Sus scrofa PCBP1, Poly(rC) binding protein 1

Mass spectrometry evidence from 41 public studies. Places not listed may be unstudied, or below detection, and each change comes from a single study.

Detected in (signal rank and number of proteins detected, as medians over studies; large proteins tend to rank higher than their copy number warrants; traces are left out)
- pancreatic ductal organoids  no. 110 of 8300 (1 study)
- pancreas  no. 120 of 6500 (2 studies, 63 to 170)
- pituitary gland  no. 130 of 6400 (1 study)
- lung  no. 120 of 4200 (2 studies, 85 to 150)
- peripheral blood mononuclear cells  no. 100 of 2800 (1 study)
- IPEC-J2 cells  no. 96 of 2000 (1 study)
- ileum  no. 130 of 3300 (1 study)
- airway leukocytes  no. 120 of 2400 (1 study)
- IPEC-J2 cells (Sus scrofa with Salmonella enterica)  no. 130 of 2100 (1 study)
- granulosa cells  no. 190 of 3700 (2 studies, 120 to 250)
- lung lower lobe  no. 180 of 3200 (1 study)
- duodenum  no. 190 of 3500 (1 study)
- longissimus dorsi muscle  no. 240 of 5100 (1 study)
- lung upper lobe  no. 190 of 2900 (1 study)
- lung  no. 200 of 2800 (2 studies, 91 to 320)
- cecum  no. 230 of 3500 (1 study)
- proximal colon  no. 240 of 3500 (1 study)
- stomach pylorus  no. 230 of 3000 (1 study)
- jejunum  no. 250 of 3500 (1 study)
- liver  no. 310 of 3700 (2 studies, 150 to 460)
- skeletal muscle  no. 230 of 1900 (2 studies, 210 to 250)
- left atrium  no. 400 of 5200 (1 study)
- right atrium  no. 390 of 5200 (1 study)
- left ventricle  no. 390 of 5000 (1 study)
- right ventricle  no. 420 of 5000 (1 study)
- distal colon  no. 340 of 3200 (1 study)
- stomach fundus  no. 300 of 2400 (1 study)
- artery  no. 290 of 2100 (1 study)
- endometrium  no. 550 of 5100 (1 study)
- cerebral cortex  no. 550 of 4600 (1 study)
- caudate nucleus  no. 590 of 5100 (1 study)
- breast  no. 390 of 2200 (1 study)
- kidney  no. 490 of 3300 (1 study)
- fermented sausage (Sus scrofa with Lactococcus lactis)  no. 380 of 1900 (1 study)
- vocal fold  no. 370 of 1600 (1 study)
- heart left ventricle  no. 360 of 1300 (1 study)
- anterior pituitary cells  no. 870 of 6400 (1 study)
- heart  no. 530 of 2400 (1 study)
- glomerulus  no. 440 of 1400 (1 study)
- articular cartilage  no. 290 of 520 (1 study)
- heart  no. 470 of 1400 (1 study)
- skeletal muscle  no. 370 of 780 (1 study)
- small intestine submucosa  no. 520 of 1300 (1 study)
- blood plasma  no. 640 of 1000 (1 study)

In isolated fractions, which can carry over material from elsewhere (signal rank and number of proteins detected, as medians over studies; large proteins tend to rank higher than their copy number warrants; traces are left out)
- adrenal cortex, extracellular matrix  no. 16 of 66 (1 study)
- stomach, decellularized extracellular matrix  no. 82 of 660 (1 study)
- small intestine, decellularized extracellular matrix  no. 60 of 320 (1 study)
- heart, extracellular matrix  no. 81 of 530 (1 study)
- kidney, cytosol  no. 180 of 1600 (1 study)
- artery, decellularized extracellular matrix  no. 240 of 2400 (1 study)
- liver, cytosol  no. 250 of 1300 (1 study)
- gastric parietal cells, tubulovesicles  no. 360 of 2400 (1 study)
- small intestine, extracellular matrix  no. 200 of 700 (1 study)
- breast, decellularized extracellular matrix  no. 290 of 1300 (1 study)
- gastric parietal cells, stimulation-associated vesicles  no. 400 of 2400 (1 study)
- seminal plasma, extracellular vesicles  no. 420 of 1700 (2 studies, 320 to 520)

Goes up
- 6 months vs 0 months old, large-body Lijiang pigs — longissimus dorsi muscle of large-body Lijiang pigs — 1.6-fold (n=3)

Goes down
- storage at -2 C for 25 days vs fresh — exudate from pork longissimus lumborum muscle, peptides below 10 kDa — quantified only in fresh (n=3)
- storage at 4 C for 15 days vs fresh — exudate from pork longissimus lumborum muscle, peptides below 10 kDa — quantified only in fresh (n=3)